## Zc3h15 – Zinc finger CCCH domain-containing protein 15, Rattus norvegicus

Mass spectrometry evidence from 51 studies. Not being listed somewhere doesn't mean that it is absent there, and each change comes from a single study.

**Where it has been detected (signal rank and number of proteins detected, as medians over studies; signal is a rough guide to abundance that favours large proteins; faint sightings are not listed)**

- R28 cells [#1100 of 4200 (1 study)]
- INS-1 832/13 cells [#1000 of 3200 (1 study)]
- INS-1E cells [#1800 of 10000 (1 study)]
- INS-1 cells [#1300 of 5000 (1 study)]
- heart primordium [#1600 of 7200 (1 study)]
- spinal cord [#1600 of 5500 (2 studies, 290 to 2900)]
- cardiomyocytes [#1400 of 4000 (3 studies, 1400 to 2100)]
- primitive heart tube [#2000 of 7100 (1 study)]
- submandibular gland [#1700 of 4700 (1 study)]
- RCS cells [#1600 of 3400 (1 study)]
- cultured neuronal cells [#2200 of 6300 (1 study)]
- liver [#1600 of 3300 (7 studies, 880 to 2900)]
- spleen [#1500 of 2600 (1 study)]
- left ventricle [#2200 of 5400 (1 study)]
- testis [#1600 of 2900 (3 studies, 1300 to 2100)]
- lateral septum [#1900 of 3800 (1 study)]
- PC12 cells [#1800 of 3600 (3 studies, 950 to 2100)]
- right ventricle [#2300 of 5300 (1 study)]
- left atrium [#2500 of 5600 (1 study)]
- prostate [#2000 of 3900 (1 study)]
- frontal cortex [#2500 of 5800 (2 studies, 1900 to 3100)]
- right atrium [#2500 of 5700 (1 study)]
- bone marrow mesenchymal stromal cells [#2900 of 7300 (1 study)]
- astrocytes [#2100 of 3700 (1 study)]
- heart [#2300 of 4300 (4 studies, 740 to 2800)]
- hippocampus [#2700 of 5600 (5 studies, 2000 to 5100)]
- medial prefrontal cortex [#2500 of 4500 (1 study)]
- brain [#2200 of 3200 (3 studies, 1700 to 4000)]
- atrial cardiomyocytes [#2600 of 4400 (1 study)]
- kidney [#2900 of 5100 (5 studies, 1700 to 4200)]
- cortical neurons [#2900 of 4700 (1 study)]
- spermatids [#2800 of 4200 (1 study)]
- NR8383 cells [#3600 of 6000 (1 study)]
- neurointermediate lobe of pituitary [#4100 of 7800 (1 study)]
- lung [#4200 of 7600 (2 studies, 3500 to 4900)]

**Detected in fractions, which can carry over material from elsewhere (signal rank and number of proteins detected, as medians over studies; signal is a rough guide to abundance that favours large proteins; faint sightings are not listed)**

- INS-1E cells, membranes [#790 of 9300 (1 study)]

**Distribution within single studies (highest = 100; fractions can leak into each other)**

- testis 100, skeletal muscle 57, kidney 55, lung 40
- fractions of INS-1E cells: membranes 100, whole 36, cytoplasm 19, nucleus 10

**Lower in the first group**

- rat INS-1E insulinoma cells; thapsigargin 200 nM (16 h) vs untreated: 1.6× (n=2)
- rat INS-1E insulinoma cells; thapsigargin 200 nM (24 h) vs untreated: 1.7× (n=2)

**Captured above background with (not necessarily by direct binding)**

- RNA-interactome-capture pull-downs from cultured neonatal rat cardiomyocytes; UV crosslinked vs non-crosslinked, phenylephrine-treated cells: 24× (n=2)

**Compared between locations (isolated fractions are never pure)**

- femoral bone tissue of rats; defect callus with scaffold vs contralateral bone, diabetic rats, 21 days: 1.4× higher (n=4)
- Rattus norvegicus INS-1E cells; cytoplasm vs total lysate: 2.3× lower (n=3)
- Rattus norvegicus INS-1E cells; membrane fraction vs total lysate: 2.2× higher (n=3)
- Rattus norvegicus INS-1E cells; nucleus vs total lysate: 3.4× lower (n=3)
- Rattus norvegicus; testis vs liver, both fresh frozen: 1.7× higher (n=4)
- Rattus norvegicus; testis vs kidney: 1.8× higher (n=4)